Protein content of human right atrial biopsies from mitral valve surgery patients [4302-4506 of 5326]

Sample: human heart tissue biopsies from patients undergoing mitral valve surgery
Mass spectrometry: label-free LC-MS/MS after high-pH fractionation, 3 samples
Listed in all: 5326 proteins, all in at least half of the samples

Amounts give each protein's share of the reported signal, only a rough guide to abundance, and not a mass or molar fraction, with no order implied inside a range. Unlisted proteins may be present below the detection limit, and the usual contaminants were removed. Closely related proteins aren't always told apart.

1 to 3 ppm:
AAMP; ABHD12; ACAN; ADAMTSL3; ADGRF5; ADNP; AFAP1L2; AIFM2; AKAP8L; ALG11; AMPD2; ANKRD44; ANO10; APPL2; AQP1; ARAP1; ARFGAP1; ARHGEF11; ARHGEF37; ATP6AP2.
BIN3; BLOC1S3; BOLA1; BORCS7; BSDC1; BTD; BUD31; C11orf96; C19orf53; CCDC25; CCNY; CCZ1/CCZ1B; CD38; CFHR5; CHGB; CNNM4; COG6; COPS7B; CRELD2; CROT.
CSNK1A1L; CTNNBL1; CYB5R2; CYBA; DCTD; DDO; DHX32; DNM1; DPH6; DRAP1; EFR3A; EIF2B4; EMC3; EMC6; ENPEP; ERGIC2; F11R; FADD; FAM234A; FCGR2B.
FHIP2A; FHL3; FYN; GAS6; GATAD2B; GDPGP1; GFOD1; GGACT; GIGYF2; GPRC5B; GSDMD; GTF2F2; GTPBP3; HACL1; HBQ1; HEMK2; HGH1; HLA-DQA1; HTRA1; IFNGR1.
IGFBP3; IGFBP4; IL16; INSR; ITFG1; ITPK1; KCMF1; LPL; LRRC14; LRRC14B; LSAMP; LSP1; LUZP1; MAN2B2; MAP2; METTL3; MGST1; MICU1; MINPP1; MIOS.
MOB2; MRTFB; MT-CO1; MTMR1; MTNAP1; MTREX; MYH2; NCALD; NCAM2; NCOA1; NCOR1; NHP2; NMI; NOSTRIN; NOVA2/NOVA1; NR3C1; NT5C3B; NUDT16L1; NUP37; NUP58.
OSGEP; OTUD7B; OXLD1; P3H1; PAK1; PAPSS1; PDE6D; PEX11B; PGM2L1; PIGO; PIGS; PLCL2; PLXNA1; POF1B; POGLUT1; PPIC; PPIG; PPL; PPM1L; PPP1R11.
PRPF40A; PRPS2; PTDSS2; PTPN12; RAB33B; RAB3IL1; RBM22; RELCH; RMDN2; RNASE1; RNF20; RNLS; RPS6KA5; RRM1; SARDH; SARM1; SAT2; SCGN; SCYL2; SDF4.
SESN1; SLAIN2; SLC9A6; SNX18; SNX4; SNX8; SPP2; STX16; STX8; SYMPK; TAP2; TASOR; TBC1D9B; TBK1; TFB2M; THOC6; TIMP1; TM9SF4; TMEM192; TMEM223.
TMUB1; TNFAIP2; TRA2A; TRADD; TRIP12; TRMT2B; TRPT1; TRUB1; TSR2; TTC19; TTC9C; TXLNG; TXNDC15; UBE2L6; UBR1; UBTF; USP48; VPS13D; VPS50; VTI1A.
WASHC2C; WASHC5; WDR43; ZC3H4; ZNF638.